Acinetobacter baumannii rpoD (RNA polymerase sigma factor RpoD)

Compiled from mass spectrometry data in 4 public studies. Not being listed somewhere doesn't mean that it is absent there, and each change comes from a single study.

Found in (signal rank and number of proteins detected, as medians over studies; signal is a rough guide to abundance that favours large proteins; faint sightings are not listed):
- cultured cells [no. 150 of 1800 (3 studies, 140 to 160)]

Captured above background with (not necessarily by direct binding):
- 1x MIC photoaffinity probe with UV vs DMSO control without probe [Acinetobacter baumannii ATCC 17978 cultures, streptavidin pull-downs after photoaffinity labelling]: 2.2× (n=4)
- 1x MIC photoaffinity probe with UV vs the same probe without UV [Acinetobacter baumannii ATCC 17978 cultures, streptavidin pull-downs after photoaffinity labelling]: 2.4× (n=4)